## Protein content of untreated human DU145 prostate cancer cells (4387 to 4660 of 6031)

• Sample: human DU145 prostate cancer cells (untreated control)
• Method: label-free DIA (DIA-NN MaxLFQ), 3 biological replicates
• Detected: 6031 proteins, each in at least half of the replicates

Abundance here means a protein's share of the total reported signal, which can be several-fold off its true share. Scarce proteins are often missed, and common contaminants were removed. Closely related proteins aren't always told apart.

1-acyl-sn-glycerol-3-phosphate acyltransferase gamma (AGPAT3): 16 ppm; Charged multivesicular body protein 4c (CHMP4C): 16 ppm; E3 ubiquitin-protein ligase RING2 (RNF2): 16 ppm; Sin3 histone deacetylase corepressor complex component SDS3 (SUDS3): 16 ppm; Ribonuclease H2 subunit B (RNASEH2B): 16 ppm; Serine/threonine-protein kinase Chk2 (CHEK2): 16 ppm; Histone PARylation factor 1 (HPF1): 16 ppm; Guanine nucleotide-binding protein subunit alpha-14 (GNA14/GNA11): 16 ppm; Transmembrane protein 106B (TMEM106B): 16 ppm; Serine/threonine-protein phosphatase 2A 55 kDa regulatory subunit B delta isoform (PPP2R2D): 16 ppm; SWI/SNF-related matrix-associated actin-dependent regulator of chromatin subfamily A member 2 (SMARCA2/SMARCA4): 16 ppm; Cytochrome c oxidase assembly protein COX11, mitochondrial (COX11): 16 ppm; Serine/threonine-protein phosphatase CPPED1 (CPPED1): 16 ppm; C-type mannose receptor 2 (MRC2): 16 ppm; Solute carrier family 67 member A1 (SLC67A1): 16 ppm; ERBB receptor feedback inhibitor 1 (ERRFI1): 16 ppm; Transmembrane protein 160 (TMEM160): 16 ppm; TBC1 domain family member 4 (TBC1D4): 16 ppm; Actin-related protein 5 (ACTR5): 16 ppm.
Protein Wiz (WIZ): 16 ppm; Cytochrome b-c1 complex subunit 6, mitochondrial (UQCRH): 16 ppm; E3 ubiquitin-protein transferase RMND5A (RMND5A): 16 ppm; Large ribosomal subunit protein bL28m (MRPL28): 16 ppm; Bromodomain adjacent to zinc finger domain protein 2A (BAZ2A): 16 ppm; Zinc transporter ZIP11 (SLC39A11): 16 ppm; Protein Churchill (CHURC1): 16 ppm; Leukocyte receptor cluster member 9 (LENG9): 16 ppm; Transmembrane protein 161A (TMEM161A): 16 ppm; Urokinase plasminogen activator surface receptor (PLAUR): 16 ppm; ADP-ribosylation factor-binding protein GGA3 (GGA3): 16 ppm; Ankyrin repeat- and BTB/POZ domain-containing protein 3 (ABTB3): 16 ppm; Non-structural maintenance of chromosomes element 3 homolog (NSMCE3): 16 ppm; DNA-directed RNA polymerase II subunit GRINL1A (POLR2M): 16 ppm; Phosphatidylinositol 4-kinase type 2-beta (PI4K2B): 16 ppm; Lysophosphatidic acid phosphatase type 6 (ACP6): 16 ppm; Protein Mis18-alpha (MIS18A): 16 ppm; CCR4-NOT transcription complex subunit 6-like (CNOT6L): 16 ppm; Charged multivesicular body protein 6 (CHMP6): 16 ppm.
Histone-lysine N-methyltransferase NSD3 (NSD3): 16 ppm; Next to BRCA1 gene 1 protein (NBR1): 16 ppm; Coiled-coil domain-containing protein 127 (CCDC127): 16 ppm; Nucleolar protein 8 (NOL8): 16 ppm; Ectopic P granules protein 5 homolog (EPG5): 16 ppm; Tumor protein p63-regulated gene 1-like protein (TPRG1L): 16 ppm; Zinc finger and BTB domain-containing protein 21 (ZBTB21): 16 ppm; Protein SCO2 homolog, mitochondrial (SCO2): 16 ppm; Trimethylguanosine synthase (TGS1): 16 ppm; Peptidyl-prolyl cis-trans isomerase-like 3 (PPIL3): 16 ppm; NADH dehydrogenase [ubiquinone] 1 beta subcomplex subunit 7 (NDUFB7): 16 ppm; Serine/threonine-protein kinase Nek7 (NEK7): 16 ppm; TBC1 domain family member 17 (TBC1D17): 16 ppm; GDH/6PGL endoplasmic bifunctional protein (H6PD): 16 ppm; Dedicator of cytokinesis protein 4 (DOCK4): 16 ppm; WD repeat-containing protein 41 (WDR41): 16 ppm; Cytochrome c oxidase assembly factor 6 homolog (COA6): 15 ppm; EPM2A-interacting protein 1 (EPM2AIP1): 15 ppm; Rho guanine nucleotide exchange factor 12 (ARHGEF12): 15 ppm.
mRNA (2'-O-methyladenosine-N(6)-)-methyltransferase (PCIF1): 15 ppm; DNA-directed RNA polymerase III subunit RPC2 (POLR3B): 15 ppm; NADH dehydrogenase [ubiquinone] 1 beta subcomplex subunit 5, mitochondrial (NDUFB5): 15 ppm; Centrosomal protein of 192 kDa (CEP192): 15 ppm; Programmed cell death protein 2 (PDCD2): 15 ppm; Peroxisomal acyl-coenzyme A oxidase 3 (ACOX3): 15 ppm; Serine/threonine-protein kinase tousled-like 2 (TLK2/TLK1): 15 ppm; DNA-directed RNA polymerase II subunit RPB9 (POLR2I): 15 ppm; Supervillin (SVIL): 15 ppm; NADH-ubiquinone oxidoreductase chain 4 (MT-ND4): 15 ppm; Gamma-tubulin complex component 5 (TUBGCP5): 15 ppm; Alpha-parvin (PARVA): 15 ppm; Zinc finger MYM-type protein 4 (ZMYM4): 15 ppm; Tyrosine-protein phosphatase non-receptor type 9 (PTPN9): 15 ppm; Ribosome quality control complex subunit TCF25 (TCF25): 15 ppm; Proline-rich protein 11 (PRR11): 15 ppm; Ankyrin repeat domain-containing protein SOWAHC (SOWAHC): 15 ppm; EKC/KEOPS complex subunit TPRKB (TPRKB): 15 ppm; Interferon-stimulated gene 20 kDa protein (ISG20): 15 ppm.
Ras-related protein Rab-2B (RAB2B): 15 ppm; SWI/SNF-related matrix-associated actin-dependent regulator of chromatin subfamily D member 1 (SMARCD1): 15 ppm; DDB1- and CUL4-associated factor 6 (DCAF6): 15 ppm; InaD-like protein (PATJ): 15 ppm; Schlafen family member 5 (SLFN5): 15 ppm; A-kinase anchor protein 8 (AKAP8): 15 ppm; Dyslexia-associated protein KIAA0319-like protein (KIAA0319L): 15 ppm; GMP reductase 1 (GMPR/GMPR2): 15 ppm; Soluble calcium-activated nucleotidase 1 (CANT1): 15 ppm; Serum response factor-binding protein 1 (SRFBP1): 15 ppm; Cochlin (COCH): 15 ppm; Formin-binding protein 1-like (FNBP1L): 15 ppm; Optineurin (OPTN): 15 ppm; Endonuclease 8-like 2 (NEIL2): 15 ppm; ATPase family AAA domain-containing protein 2 (ATAD2): 15 ppm; Myeloid leukemia factor 2 (MLF2): 15 ppm; Methyl-CpG-binding domain protein 3 (MBD3): 15 ppm; tRNA (cytosine(72)-C(5))-methyltransferase NSUN6 (NSUN6): 15 ppm; Liprin-alpha-3 (PPFIA3/PPFIA2/PPFIA1): 15 ppm.
Kelch-like protein 9 (KLHL9): 15 ppm; Reticulophagy regulator 2 (RETREG2): 15 ppm; NADH dehydrogenase [ubiquinone] iron-sulfur protein 4, mitochondrial (NDUFS4): 15 ppm; ATP-binding cassette sub-family B member 10, mitochondrial (ABCB10): 15 ppm; Cullin-associated NEDD8-dissociated protein 2 (CAND2/CAND1): 15 ppm; Proto-oncogene c-Rel (REL): 15 ppm; Zinc finger protein 277 (ZNF277): 15 ppm; Methylglutaconyl-CoA hydratase, mitochondrial (AUH): 15 ppm; Acylphosphatase-2 (ACYP2): 15 ppm; Membrane-bound glycerophospholipid O-acyltransferase 2 (MBOAT2): 15 ppm; Pericentrin (PCNT): 15 ppm; LIM and calponin homology domains-containing protein 1 (LIMCH1): 15 ppm; FYVE, RhoGEF and PH domain-containing protein 6 (FGD6): 15 ppm; Ribosomal protein S6 kinase beta-2 (RPS6KB2): 15 ppm; Lysine-rich nucleolar protein 1 (KNOP1): 15 ppm; Complement decay-accelerating factor (CD55): 15 ppm; Tubulin beta-1 chain (TUBB1): 15 ppm; Large ribosomal subunit protein mL65 (MRPS30): 15 ppm; TBC1 domain family member 9B (TBC1D9B): 15 ppm.
Protein IMPACT (IMPACT): 15 ppm; Polypeptide N-acetylgalactosaminyltransferase 14 (GALNT14): 15 ppm; Insulin receptor (INSR): 15 ppm; Zinc finger protein 24 (ZNF24): 15 ppm; Arrestin domain-containing protein 1 (ARRDC1): 15 ppm; WD repeat-containing protein 13 (WDR13): 15 ppm; COMM domain-containing protein 9 (COMMD9): 15 ppm; Brain acid soluble protein 1 (BASP1): 15 ppm; Holocytochrome c-type synthase (HCCS): 15 ppm; Ubiquitin carboxyl-terminal hydrolase 48 (USP48): 15 ppm; Retinoic acid receptor RXR-beta (RXRB): 15 ppm; Transmembrane protein 115 (TMEM115): 15 ppm; Phospholipase DDHD1 (DDHD1): 15 ppm; Cystathionine gamma-lyase (CTH): 15 ppm; Histone-lysine N-methyltransferase SETD1A (SETD1A): 15 ppm; Oxysterol-binding protein-related protein 2 (OSBPL2): 15 ppm; Phosphatidylinositol 4-kinase beta (PI4KB): 15 ppm; Vacuolar protein sorting-associated protein 41 homolog (VPS41): 15 ppm; WD repeat domain phosphoinositide-interacting protein 4 (WDR45): 15 ppm.
Laminin subunit alpha-5 (LAMA5): 15 ppm; Synaptojanin-2 (SYNJ2): 15 ppm; Protein NOXP20 (FAM114A1): 15 ppm; Phosphatidylserine synthase 2 (PTDSS2): 15 ppm; Propionyl-CoA carboxylase alpha chain, mitochondrial (PCCA): 15 ppm; Probable helicase with zinc finger domain (HELZ): 15 ppm; Rho guanine nucleotide exchange factor 5 (ARHGEF5): 15 ppm; GDP-Man:Man(3)GlcNAc(2)-PP-Dol alpha-1,2-mannosyltransferase (ALG11): 15 ppm; 3-oxoacyl-[acyl-carrier-protein] synthase, mitochondrial (OXSM): 15 ppm; Late secretory pathway protein AVL9 homolog (AVL9): 15 ppm; Calcium uptake protein 2, mitochondrial (MICU2): 14 ppm; Serine/threonine-protein kinase ULK3 (ULK3): 14 ppm; Sterile alpha motif domain-containing protein 1 (SAMD1): 14 ppm; Microtubule-associated protein 1S (MAP1S): 14 ppm; Kinesin-associated protein 3 (KIFAP3): 14 ppm; Electron transfer flavoprotein-ubiquinone oxidoreductase, mitochondrial (ETFDH): 14 ppm; Palmitoyltransferase ZDHHC6 (ZDHHC6): 14 ppm; Cell cycle control protein 50A (TMEM30A): 14 ppm; Cyclin-L1 (CCNL1): 14 ppm.
Phosphatidylglycerophosphatase and protein-tyrosine phosphatase 1 (PTPMT1): 14 ppm; Glucoside xylosyltransferase 1 (GXYLT1): 14 ppm; Striatin (STRN): 14 ppm; Haloacid dehalogenase-like hydrolase domain-containing protein 2 (HDHD2): 14 ppm; Tight junction-associated protein 1 (TJAP1): 14 ppm; Guanidinoacetate N-methyltransferase (GAMT): 14 ppm; Syntaxin-10 (STX10): 14 ppm; Dolichol kinase (DOLK): 14 ppm; LLGL scribble cell polarity complex component 2 (LLGL2): 14 ppm; ADP-ribosylation factor-like protein 6-interacting protein 4 (ARL6IP4): 14 ppm; Cysteine-rich protein 2 (CRIP2): 14 ppm; Ribosomal protein uL24-like (RPL26L1): 14 ppm; DmX-like protein 1 (DMXL1): 14 ppm; Rap guanine nucleotide exchange factor 6 (RAPGEF6): 14 ppm; Genetic suppressor element 1 (GSE1): 14 ppm; Pre-mRNA cleavage complex 2 protein Pcf11 (PCF11): 14 ppm; Zinc finger protein 511 (ZNF511): 14 ppm; Legumain (LGMN): 14 ppm; Collagen alpha-1(VI) chain (COL6A1): 14 ppm.
Deoxyguanosine kinase, mitochondrial (DGUOK): 14 ppm; Zinc-regulated GTPase metalloprotein activator 1F (ZNG1F/ZNG1A): 14 ppm; RNA exonuclease 4 (REXO4): 14 ppm; Dynein axonemal heavy chain 7 (DNAH7): 14 ppm; Archaemetzincin-2 (AMZ2): 14 ppm; Probable helicase senataxin (SETX): 14 ppm; Succinate dehydrogenase [ubiquinone] cytochrome b small subunit, mitochondrial (SDHD): 14 ppm; DNA repair protein RAD51 homolog 3 (RAD51C): 14 ppm; Cyclin-T1 (CCNT1): 14 ppm; A-kinase anchor protein 17A (AKAP17A): 14 ppm; DmX-like protein 2 (DMXL2): 14 ppm; Mitochondrial enolase superfamily member 1 (ENOSF1): 14 ppm; Disks large homolog 5 (DLG5): 14 ppm; CTTNBP2 N-terminal-like protein (CTTNBP2NL): 14 ppm; Zinc finger CCCH domain-containing protein 7A (ZC3H7A): 14 ppm; EEF1A lysine methyltransferase 4 (EEF1AKMT4/EEF1AKMT4-ECE2): 14 ppm; Mitochondrial import inner membrane translocase subunit Tim17-B (TIMM17B): 14 ppm; Cilia- and flagella-associated protein 298 (CFAP298): 14 ppm; SPATS2-like protein (SPATS2L): 14 ppm.
Retinoid-binding protein 7 (RBP7): 14 ppm; Homer protein homolog 3 (HOMER3): 14 ppm; Epsin-3 (EPN3): 14 ppm; Ankyrin repeat and SAM domain-containing protein 1A (ANKS1A): 14 ppm; Arylsulfatase A (ARSA): 14 ppm; Interleukin-1 receptor-associated kinase 1 (IRAK1): 14 ppm; Rab proteins geranylgeranyltransferase component A 2 (CHML): 14 ppm; E3 ubiquitin-protein ligase RNF14 (RNF14): 14 ppm; Histone chaperone ASF1A (ASF1A): 14 ppm; Serine beta-lactamase-like protein LACTB, mitochondrial (LACTB): 14 ppm; PTB domain-containing engulfment adapter protein 1 (GULP1): 14 ppm; Lysosomal dipeptide transporter MFSD1 (MFSD1): 14 ppm; Mitochondrial import inner membrane translocase subunit Tim21 (TIMM21): 14 ppm; NHL repeat-containing protein 3 (NHLRC3): 14 ppm; Adenosine deaminase (ADA): 14 ppm; ORM1-like protein 1 (ORMDL1): 14 ppm; HAUS augmin-like complex subunit 4 (HAUS4): 14 ppm; Dynein light chain Tctex-type 3 (DYNLT3): 14 ppm; U5 small nuclear ribonucleoprotein TSSC4 (TSSC4): 14 ppm.
Phosphorylase b kinase gamma catalytic chain, liver/testis isoform (PHKG2): 14 ppm; Serpin B5 (SERPINB5): 14 ppm; 2'-5'-oligoadenylate synthase-like protein (OASL): 14 ppm; 2-(3-amino-3-carboxypropyl)histidine synthase subunit 1 (DPH1): 14 ppm; 6-pyruvoyl tetrahydrobiopterin synthase (PTS): 14 ppm; Kelch domain-containing protein 4 (KLHDC4): 14 ppm; Biorientation of chromosomes in cell division protein 1-like 1 (BOD1L1): 14 ppm; Metalloreductase STEAP2 (STEAP2): 14 ppm; DnaJ homolog subfamily C member 30, mitochondrial (DNAJC30): 14 ppm; Carbonic anhydrase 13 (CA13): 14 ppm; Phospholipid phosphatase 2 (PLPP2): 14 ppm; Complement C4-A (C4A): 14 ppm; Sex comb on midleg-like protein 2 (SCML2): 14 ppm; Dehydrogenase/reductase SDR family member 11 (DHRS11): 14 ppm; Integrator complex subunit 14 (INTS14): 14 ppm; 5-taurinomethyluridine-[tRNA] synthase subunit GTPB3, mitochondrial (GTPBP3): 14 ppm; Transcription initiation factor TFIID subunit 6 (TAF6): 14 ppm; SURP and G-patch domain-containing protein 1 (SUGP1): 14 ppm; Ribosomal protein eL22-like (RPL22L1): 14 ppm.
Phospholipid hydroperoxide glutathione peroxidase GPX4 (GPX4): 14 ppm; Cyclin-dependent kinase 6 (CDK6): 14 ppm; Bromodomain-containing protein 2 (BRD2): 14 ppm; Tetraspanin-15 (TSPAN15): 14 ppm; Protein O-glucosyltransferase 1 (POGLUT1): 14 ppm; Vang-like protein 1 (VANGL1): 14 ppm; Protein FAM8A1 (FAM8A1): 14 ppm; Ubiquitin domain-containing protein UBFD1 (UBFD1): 14 ppm; Sorting nexin-15 (SNX15): 14 ppm; Pantothenate kinase 2, mitochondrial (PANK2): 14 ppm; DNA repair protein RAD51 homolog 1 (RAD51): 14 ppm; tRNA (guanine(10)-N(2))-methyltransferase TRMT11 (TRMT11): 14 ppm; Histone-lysine N-methyltransferase NSD2 (NSD2): 14 ppm; GRIP and coiled-coil domain-containing protein 1 (GCC1): 14 ppm; CCR4-NOT transcription complex subunit 11 (CNOT11): 14 ppm; Fibulin-1 (FBLN1): 14 ppm; Nocturnin (NOCT): 14 ppm; Regulator of G-protein signaling 10 (RGS10): 14 ppm; Vacuolar protein sorting-associated protein 37A (VPS37A): 14 ppm.
Upstream-binding protein 1 (UBP1): 14 ppm; DNA-directed RNA polymerase II subunit RPB7 (POLR2G): 14 ppm; Formylglycine-generating enzyme (SUMF1): 13 ppm; Major prion protein (PRNP): 13 ppm; Lysosomal alpha-mannosidase (MAN2B1): 13 ppm; TATA-box-binding protein (TBP): 13 ppm; Phosphoglycerate kinase 2 (PGK2): 13 ppm; Translation machinery-associated protein 16 (TMA16): 13 ppm; FH1/FH2 domain-containing protein 3 (FHOD3): 13 ppm; REST corepressor 3 (RCOR3): 13 ppm; 2-hydroxyacyl-CoA lyase 1 (HACL1): 13 ppm; Phosphorylase b kinase regulatory subunit alpha, skeletal muscle isoform (PHKA1): 13 ppm; Tubulin polyglutamylase complex subunit 1 (TPGS1): 13 ppm; F-box/LRR-repeat protein 12 (FBXL12): 13 ppm; Epsin-1 (EPN1): 13 ppm; E3 ubiquitin-protein ligase Hakai (CBLL1): 13 ppm; Sodium-coupled neutral amino acid transporter 7 (SLC38A7): 13 ppm; Borealin (CDCA8): 13 ppm; Ganglioside GM2 activator (GM2A): 13 ppm.
FERM domain-containing protein 8 (FRMD8): 13 ppm; 40-kDa huntingtin-associated protein (F8A1): 13 ppm; Transcription factor JunD (JUND): 13 ppm; Golgin subfamily A member 7 (GOLGA7): 13 ppm; Dehydrogenase/reductase SDR family member 7B (DHRS7B): 13 ppm; Beta-1,4-glucuronyltransferase 1 (B4GAT1): 13 ppm; Protein Smaug homolog 2 (SAMD4B): 13 ppm; Copper homeostasis protein cutC homolog (CUTC): 13 ppm.